# Platelet basic protein (PPBP) in Sus scrofa

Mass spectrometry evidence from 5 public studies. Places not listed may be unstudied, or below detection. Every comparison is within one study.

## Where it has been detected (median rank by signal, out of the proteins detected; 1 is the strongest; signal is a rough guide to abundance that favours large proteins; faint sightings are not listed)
- blood plasma	rank 210 of 1000 (1 study)
- blood serum	rank 130 of 320 (1 study)
- lung	rank 370 of 920 (1 study)
- lung	rank 1500 of 6100 (1 study)

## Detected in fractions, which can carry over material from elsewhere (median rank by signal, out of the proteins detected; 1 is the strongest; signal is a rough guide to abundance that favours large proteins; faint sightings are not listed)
- blood plasma, depleted of abundant proteins	rank 320 of 1100 (1 study)